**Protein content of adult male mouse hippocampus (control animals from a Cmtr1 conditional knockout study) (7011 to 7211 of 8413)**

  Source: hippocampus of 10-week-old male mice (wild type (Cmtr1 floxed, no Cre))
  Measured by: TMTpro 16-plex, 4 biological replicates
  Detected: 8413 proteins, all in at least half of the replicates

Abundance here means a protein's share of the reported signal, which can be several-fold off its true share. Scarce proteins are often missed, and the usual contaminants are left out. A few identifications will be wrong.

7011. MKI67 FHA domain-interacting nucleolar phosphoprotein (Nifk) [Q91VE6]  5.9 ppm
7012. Transmembrane protein 144 (Tmem144) [Q8VEH0]  5.9 ppm
7013. Bifunctional heparan sulfate N-deacetylase/N-sulfotransferase 1 (Ndst1) [Q3UHN9]  5.9 ppm
7014. Phosphatidylinositol polyphosphate 5-phosphatase type IV (Inpp5e) [Q9JII1]  5.8 ppm
7015. Retinal rod rhodopsin-sensitive cGMP 3',5'-cyclic phosphodiesterase subunit delta (Pde6d) [O55057]  5.8 ppm
7016. Sodium- and chloride-dependent GABA transporter 2 (Slc6a13) [P31649]  5.8 ppm
7017. Ras-related protein Rab-13 (Rab13) [Q9DD03]  5.8 ppm
7018. RIKEN cDNA D130043K22 gene (D130043K22Rik) [F2Z497]  5.8 ppm
7019. DENN domain-containing protein 1B (Dennd1b) [Q3U1T9]  5.8 ppm
7020. ATP-dependent RNA helicase DDX54 (Ddx54) [Q8K4L0]  5.8 ppm
7021. Replication factor C subunit 5 (Rfc5) [Q9D0F6]  5.8 ppm
7022. G patch domain-containing protein 1 (Gpatch1) [Q9DBM1]  5.8 ppm
7023. Small VCP/p97-interacting protein (Svip) [Q3UZP4]  5.8 ppm
7024. Motile sperm domain-containing protein 2 (Mospd2) [B1AU74]  5.8 ppm
7025. RIKEN cDNA 2310022A10 gene (2310022A10Rik) [A0A0R4J2B5]  5.8 ppm
7026. Mitochondrial import receptor subunit TOM7 homolog (Tomm7) [Q9D173]  5.8 ppm
7027. Sphingolipid delta(4)-desaturase DES1 (Degs1) [O09005]  5.8 ppm
7028. MAX gene-associated protein (Mga) [E9QLG3]  5.8 ppm
7029. Cytochrome c oxidase assembly protein COX20, mitochondrial (Cox20) [Q9D7J4]  5.8 ppm
7030. Ecto-NOX disulfide-thiol exchanger 1 (Enox1) [Q8BHR2]  5.8 ppm
7031. Transcriptional-regulating factor 1 (Trerf1) [Q8BXJ2]  5.8 ppm
7032. Sideroflexin-4 (Sfxn4) [Q925N1]  5.7 ppm
7033. SH2B adapter protein 3 (Sh2b3) [O09039]  5.7 ppm
7034. Metallophosphoesterase domain-containing protein 1 (Mpped1) [Q91ZG2]  5.7 ppm
7035. Transmembrane protein 59-like (Tmem59l) [Q7TNI2]  5.7 ppm
7036. Stabilin-1 (Stab1) [G3X973]  5.7 ppm
7037. AP1AR (Ap1ar) [E9PYF7]  5.7 ppm
7038. Tyrosine-protein kinase SYK (Syk) [P48025]  5.7 ppm
7039. Myosin-binding protein C, slow-type (Mybpc1) [A0A571BEN1]  5.7 ppm
7040. WD repeat-containing protein 75 (Wdr75) [Q3U821]  5.7 ppm
7041. Nucleolar protein 16 (Nop16) [Q9CPT5]  5.7 ppm
7042. DNA-dependent protein kinase catalytic subunit (Prkdc) [P97313]  5.7 ppm
7043. Serine/threonine-protein kinase VRK3 (Vrk3) [Q8K3G5]  5.7 ppm
7044. Protein YIPF3 (Yipf3) [Q3UDR8]  5.6 ppm
7045. AHNAK nucleoprotein 2 (Ahnak2) [A0A7N9VR94]  5.6 ppm
7046. Pyridine nucleotide-disulfide oxidoreductase domain-containing protein 1 (Pyroxd1) [Q3TMV7]  5.6 ppm
7047. BBSome complex member BBS2 (Bbs2) [Q9CWF6]  5.6 ppm
7048. Presenilin-1 (Psen1) [P49769]  5.6 ppm
7049. KICSTOR subunit 2 (Kics2) [Q6P1I3]  5.6 ppm
7050. Hypoxia-inducible factor 1-alpha inhibitor (Hif1an) [Q8BLR9]  5.6 ppm
7051. ICOS ligand (Icoslg) [Q9JHJ8]  5.6 ppm
7052. Protein fem-1 homolog B (Fem1b) [Q9Z2G0]  5.6 ppm
7053. MHC class II regulatory factor RFX1 (Rfx1) [A0A1B0GRV3]  5.6 ppm
7054. DNA-directed RNA polymerase III subunit RPC4 (Polr3d) [Q91WD1]  5.6 ppm
7055. PHD finger protein 12 (Phf12) [Q5SPL2]  5.6 ppm
7056. Cyclin-dependent kinase 4 (Cdk4) [P30285]  5.6 ppm
7057. Tetraspanin-33 (Tspan33) [Q8R3S2]  5.6 ppm
7058. Biogenesis of lysosome-related organelles complex 1 subunit 1 (Bloc1s1) [D3YVM8]  5.6 ppm
7059. Transmembrane emp24 domain-containing protein 5 (Tmed5) [Q9CXE7]  5.6 ppm
7060. Myosin-1F-like protein (Myo1f) [Q8CG29]  5.6 ppm
7061. Cold shock domain-containing protein C2 (Csdc2) [Q91YQ3]  5.6 ppm
7062. Neurexophilin-3 (Nxph3) [Q91VX5]  5.6 ppm
7063. Nucleolar pre-ribosomal-associated protein 1 (Urb1) [E9PU96]  5.6 ppm
7064. WD repeat-containing protein 89 (Wdr89) [Q9D0R9]  5.5 ppm
7065. tRNA-dihydrouridine(20) synthase [NAD(P)+]-like (Dus2) [Q9D7B1]  5.5 ppm
7066. Ubiquitin-fold modifier 1 (Ufm1) [P61961]  5.5 ppm
7067. U6 snRNA-associated Sm-like protein LSm4 (Lsm4) [D3YTP8]  5.5 ppm
7068. Amphoterin-induced protein 2 (Amigo2) [Q80ZD9]  5.5 ppm
7069. Formin-binding protein 4 (Fnbp4) [A0A0R4IZZ6]  5.5 ppm
7070. E3 ubiquitin-protein ligase PPP1R11 (Ppp1r11) [G3UZ30]  5.5 ppm
7071. Mitochondrial folate transporter/carrier (Slc25a32) [Q3T9D8]  5.5 ppm
7072. Gamma-tubulin complex component 5 (Tubgcp5) [Q8BKN5]  5.5 ppm
7073. RWD domain-containing protein 2A (Rwdd2a) [Q9D9S3]  5.5 ppm
7074. Large ribosomal subunit protein mL55 (Mrpl55) [Q9CZ83]  5.5 ppm
7075. Protein FAM151B (Fam151b) [D3YUE4]  5.5 ppm
7076. Rhomboid-related protein 1 (Rhbdl1) [V9GX09]  5.5 ppm
7077. Intraflagellar transport protein 56 (Ift56) [Q8BS45]  5.5 ppm
7078. Dual specificity protein phosphatase 15 (Dusp15) [Q8R4V2]  5.5 ppm
7079. Surfeit locus protein 2 (Surf2) [P09926]  5.5 ppm
7080. Transcription initiation factor TFIID subunit 12 (Taf12) [E9QNT5]  5.5 ppm
7081. BEN domain-containing protein 6 (Bend6) [Q6PFX2]  5.5 ppm
7082. Proenkephalin-B (Pdyn) [O35417]  5.5 ppm
7083. Fucose-1-phosphate guanylyltransferase (Fpgt) [G5E8F4]  5.5 ppm
7084. RIKEN cDNA 0610012G03 gene (0610012G03Rik) [A0A0J9YTR2]  5.4 ppm
7085. DnaJ homolog subfamily C member 4 (Dnajc4) [K3W4M1]  5.4 ppm
7086. Contactin-associated protein like 5-2 (Cntnap5b) [Q0V8T8]  5.4 ppm
7087. Microphthalmia-associated transcription factor (Mitf) [A0A5H1ZRM6]  5.4 ppm
7088. Galectin-9 (Lgals9) [G3X9T7]  5.4 ppm
7089. CD59A glycoprotein (Cd59a) [O55186]  5.4 ppm
7090. ATP-sensitive inward rectifier potassium channel 11 (Kcnj11) [Q61743]  5.4 ppm
7091. Nonsense-mediated mRNA decay factor SMG9 (Smg9) [Q9DB90]  5.4 ppm
7092. Two pore calcium channel protein 1 (Tpcn1) [Q9EQJ0]  5.4 ppm
7093. E3 ubiquitin-protein ligase TRIM13 (Trim13) [Q9CYB0]  5.4 ppm
7094. Alpha-2-macroglobulin-P (A2m) [Q6GQT1]  5.4 ppm
7095. tRNA-splicing endonuclease subunit Sen15 (Tsen15) [G3X8S8]  5.4 ppm
7096. Myosin, light chain 12A, regulatory, non-sarcomeric (Myl12a) [Q6ZWQ9]  5.4 ppm
7097. Semaphorin-6A (Sema6a) [K3W4S5]  5.4 ppm
7098. Neuronal tyrosine-phosphorylated phosphoinositide-3-kinase adapter 1 (Nyap1) [Q6PFX7]  5.4 ppm
7099. Lysosomal thioesterase PPT2 (Ppt2) [E9PVM9]  5.4 ppm
7100. Mediator of RNA polymerase II transcription subunit 12-like protein (Med12l) [A0A0G2JET8]  5.4 ppm
7101. Histone-lysine N-methyltransferase 2B (Kmt2b) [O08550]  5.4 ppm
7102. Nuclear protein MDM1 (Mdm1) [B2RPU6]  5.4 ppm
7103. Centrosomal protein of 104 kDa (Cep104) [Q80V31]  5.4 ppm
7104. Arylamine N-acetyltransferase 2 (Nat2) [P50295]  5.4 ppm
7105. Period circadian protein homolog 1 (Per1) [O35973]  5.4 ppm
7106. Plexin-B3 (Plxnb3) [Q9QY40]  5.4 ppm
7107. Non-specific serine/threonine protein kinase (Trp53rka) [Q5U452]  5.4 ppm
7108. TRAF-type zinc finger domain-containing protein 1 (Trafd1) [Q3UDK1]  5.4 ppm
7109. Failed axon connections homolog (Faxc) [Q3UMF9]  5.4 ppm
7110. Cyclin-dependent kinase 12 (Cdk12) [Q14AX6]  5.3 ppm
7111. Protein 4.2 (Epb42) [P49222]  5.3 ppm
7112. Vacuolar ATPase assembly protein VMA12 (Vma12) [Q5SYH2]  5.3 ppm
7113. Anion exchange protein (Slc4a2) [A0A0R4J101]  5.3 ppm
7114. High mobility group protein 20A (Hmg20a) [Q9DC33]  5.3 ppm
7115. Ceramide-1-phosphate transfer protein (Cptp) [Q8BS40]  5.3 ppm
7116. Protein phosphatase 1J (Ppm1j) [Q149T7]  5.3 ppm
7117. Receptor-interacting serine/threonine-protein kinase 2 (Ripk2) [P58801]  5.3 ppm
7118. Microspherule protein 1 (Mcrs1) [Q99L90]  5.3 ppm
7119. Procollagen-lysine,2-oxoglutarate 5-dioxygenase 1 (Plod1) [Q9R0E2]  5.3 ppm
7120. Signal transducing adapter molecule 2 (Stam2) [O88811]  5.3 ppm
7121. DNA repair protein XRCC4 (Xrcc4) [A0A0R4J024]  5.3 ppm
7122. Serum paraoxonase/lactonase 3 (Pon3) [Q62087]  5.3 ppm
7123. Cadherin-1 (Cdh1) [A0A0R4IZW5]  5.3 ppm
7124. Neuronal pentraxin-2 (Nptx2) [O70340]  5.3 ppm
7125. Spermatogenesis-associated protein 13 (Spata13) [E9Q3I3]  5.3 ppm
7126. Histone acetyltransferase KAT6A (Kat6a) [Q8BZ21]  5.3 ppm
7127. Cyclin-dependent kinase 3 (Cdk3) [Q80YP0]  5.3 ppm
7128. Metallo-beta-lactamase domain-containing protein 1 (Mblac1) [Q8BWY4]  5.3 ppm
7129. Delta-sarcoglycan (Sgcd) [A2ACH6]  5.3 ppm
7130. D-2-hydroxyglutarate dehydrogenase, mitochondrial (D2hgdh) [Q8CIM3]  5.3 ppm
7131. Transcription factor SOX-1 (Sox1) [P53783]  5.3 ppm
7132. Mediator of RNA polymerase II transcription subunit 30 (Med30) [Q9CQI9]  5.3 ppm
7133. DNA repair protein XRCC1 (Xrcc1) [Q60596]  5.2 ppm
7134. Beta-N-acetylhexosaminidase (Hexdc) [F6UV46]  5.2 ppm
7135. Solute carrier family 22 member 6 (Slc22a6) [Q8VC69]  5.2 ppm
7136. Integrin alpha-7 (Itga7) [G3X9Q1]  5.2 ppm
7137. Genetic suppressor element 1 (Gse1) [Q3U3C9]  5.2 ppm
7138. H-2 class I histocompatibility antigen, Q10 alpha chain (H2-Q10) [P01898]  5.2 ppm
7139. RNA demethylase ALKBH5 (Alkbh5) [Q3TSG4]  5.2 ppm
7140. SPARC-related modular calcium-binding protein 1 (Smoc1) [E9QKW2]  5.2 ppm
7141. Ribosomal RNA-processing protein 8 (Rrp8) [E9PVA2]  5.2 ppm
7142. Receptor protein-tyrosine kinase (Epha3) [B7ZNN5]  5.2 ppm
7143. Family with sequence similarity 8, member A1 (Fam8a1) [Q3URQ4]  5.2 ppm
7144. Ubiquinol-cytochrome c reductase complex assembly factor 5 (Uqcc5) [Q8C1Q6]  5.2 ppm
7145. Protein disulfide-isomerase A5 (Pdia5) [Q921X9]  5.2 ppm
7146. Complement C5 (C5) [P06684]  5.2 ppm
7147. Glutaminyl-peptide cyclotransferase (Qpct) [A0A0R4J0G6]  5.2 ppm
7148. Polyamine-transporting ATPase 13A2 (Atp13a2) [Q9CTG6]  5.2 ppm
7149. Ortholog of human amyotrophic lateral sclerosis 2 (Juvenile) chromosome region, candidate 19 (ALS2CR19) (Pard3b) [Q5SV54]  5.2 ppm
7150. Probable ATP-dependent RNA helicase DDX56 (Ddx56) [Q9D0R4]  5.2 ppm
7151. Protein-associating with the carboxyl-terminal domain of ezrin (Scyl3) [Q9DBQ7]  5.2 ppm
7152. Protein O-mannosyl-transferase TMTC3 (Tmtc3) [Q8BRH0]  5.2 ppm
7153. Serine-protein kinase ATM (Atm) [B9EHX4]  5.2 ppm
7154. Tenascin X (Tnxb) [O35452]  5.2 ppm
7155. Lysophospholipid acyltransferase 5 (Lpcat3) [Q91V01]  5.2 ppm
7156. Kelch-like protein 15 (Klhl15) [A2AAX3]  5.2 ppm
7157. F-box DNA helicase 1 (Fbh1) [Q8K2I9]  5.2 ppm
7158. Activating signal cointegrator 1 complex subunit 1 (Ascc1) [Q9D8Z1]  5.2 ppm
7159. Fibroblast growth factor 13 (Fgf13) [P70377]  5.2 ppm
7160. Glycoprotein endo-alpha-1,2-mannosidase-like protein (Maneal) [Q6P1J0]  5.2 ppm
7161. Thioredoxin-like protein 4B (Txnl4b) [Q8BUH1]  5.1 ppm
7162. 5-formyltetrahydrofolate cyclo-ligase (Mthfsl) [L7N466]  5.1 ppm
7163. Intraflagellar transport protein 52 homolog (Ift52) [Q62559]  5.1 ppm
7164. Replication factor C subunit 4 (Rfc4) [Q3UI84]  5.1 ppm
7165. FUN14 domain-containing protein 1 (Fundc1) [Q9DB70]  5.1 ppm
7166. Store-operated calcium entry-associated regulatory factor (Saraf) [Q8R3Q0]  5.1 ppm
7167. Mitochondrial ribonuclease P catalytic subunit (Prorp) [Q8JZY4]  5.1 ppm
7168. Cytidine deaminase (Cda) [P56389]  5.1 ppm
7169. Fetuin-B (Fetub) [Q6YJU1]  5.1 ppm
7170. E3 ubiquitin-protein ligase Jade-2 (Jade2) [Q6ZQF7]  5.1 ppm
7171. Uronyl 2-sulfotransferase (Ust) [Q8BUB6]  5.1 ppm
7172. Run domain Beclin-1-interacting and cysteine-rich domain-containing protein (Rubcn) [D3Z7B1]  5.1 ppm
7173. Ubiquitin-conjugating enzyme E2 E2 (Ube2e2) [D3YXD1]  5.1 ppm
7174. E3 ubiquitin-protein ligase TRIM65 (Trim65) [Q8BFW4]  5.1 ppm
7175. Protein AMBP (Ambp) [Q07456]  5.1 ppm
7176. Integrator complex subunit 5 (Ints5) [Q8CHT3]  5.1 ppm
7177. Protocadherin beta-18 (Pcdhb18) [Q91Y02]  5.1 ppm
7178. Ribosome biogenesis protein SLX9 homolog (Slx9) [P58468]  5.1 ppm
7179. Inactive phospholipid phosphatase 7 (Plpp7) [Q91WB2]  5.1 ppm
7180. 1-acylglycerol-3-phosphate O-acyltransferase ABHD5 (Abhd5) [Q9DBL9]  5.1 ppm
7181. Torsin-1B (Tor1b) [Q9ER41]  5.1 ppm
7182. Mitochondrial import inner membrane translocase subunit TIM14 (Dnajc19) [D3Z5K6]  5 ppm
7183. Transcription initiation factor TFIID subunit 5 (Taf5) [F8VPY2]  5 ppm
7184. Triggering receptor expressed on myeloid cells 2 (Trem2) [Q99NH8]  5 ppm
7185. Round spermatid basic protein 1-like (Rsbn1l) [D3Z0K6]  5 ppm
7186. CCN family member 2 (Ccn2) [P29268]  5 ppm
7187. 3-beta-hydroxysteroid-Delta(8),Delta(7)-isomerase (Ebp) [P70245]  5 ppm
7188. Non-receptor tyrosine-protein kinase TYK2 (Tyk2) [Q9R117]  5 ppm
7189. Oviduct-specific glycoprotein (Ovgp1) [E9Q099]  5 ppm
7190. Sesquipedalian-2 (Pheta2) [Q14B98]  5 ppm
7191. Glucosamine 6-phosphate N-acetyltransferase (Gnpnat1) [A0A2I3BQY4]  5 ppm
7192. Nexilin (Nexn) [A0A0G2JEX1]  5 ppm
7193. Isochorismatase domain-containing protein 2B (Isoc2b) [Q9DCC7]  5 ppm
7194. B-cell CLL/lymphoma 7 protein family member B (Bcl7b) [Q921K9]  5 ppm
7195. Centrosome-associated protein CEP250 (Cep250) [A3KGJ7]  5 ppm
7196. TNF receptor-associated factor 2 (Traf2) [P39429]  5 ppm
7197. Transmembrane protein 119 (Tmem119) [Q8R138]  5 ppm
7198. Glucose-induced degradation protein 4 homolog (Gid4) [Q9CPY6]  5 ppm
7199. Splicing factor Cactin (Cactin) [Q9CS00]  5 ppm
7200. Vacuolar protein sorting-associated protein 37D (Vps37d) [Q810I0]  5 ppm
7201. [F-actin]-monooxygenase MICAL2 (Mical2) [Q8BML1]  5 ppm
7202. Sulfiredoxin-1 (Srxn1) [Q9D975]  5 ppm
7203. U3 small nucleolar ribonucleoprotein protein MPP10 (Mphosph10) [Q810V0]  5 ppm
7204. Tumor necrosis factor alpha-induced protein 8 (Tnfaip8) [D3Z325]  5 ppm
7205. Lymphocyte activation gene 3 protein (Lag3) [Q61790]  4.9 ppm
7206. Phosphorylase b kinase gamma catalytic chain, liver/testis isoform (Phkg2) [Q9DB30]  4.9 ppm
7207. Circadian locomoter output cycles protein kaput (Clock) [O08785]  4.9 ppm
7208. GPI alpha-1,2-mannosyltransferase 3 (Pigb) [Q9JJQ0]  4.9 ppm
7209. USE1-like protein (Use1) [E9Q496]  4.9 ppm
7210. Ras-related protein Rab-32 (Rab32) [Q9CZE3]  4.9 ppm
7211. MORN repeat-containing protein 4 (Morn4) [Q6PGF2]  4.9 ppm